cys11 (Cysteine synthase 1) in Schizosaccharomyces pombe

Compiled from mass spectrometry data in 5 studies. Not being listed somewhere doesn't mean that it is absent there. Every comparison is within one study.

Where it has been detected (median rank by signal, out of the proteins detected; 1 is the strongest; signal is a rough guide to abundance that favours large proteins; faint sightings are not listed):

* cultured cells [no. 570 of 1800 (4 studies, 340 to 710)]

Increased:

* phosphate starvation for 12 h vs phosphate-replete medium, in culture medium of Schizosaccharomyces pombe cells grown in defined synthetic medium for 12 h: 4× (n=3)

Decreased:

* thiamine (5 h, slp1 repression) vs 0 h, in fission yeast p41-nmt1:slp1 cells grown in EMM: 1.6× (n=4)
* thiamine (6 h, slp1 repression) vs 0 h, in fission yeast p41-nmt1:slp1 cells grown in EMM: 1.7× (n=4)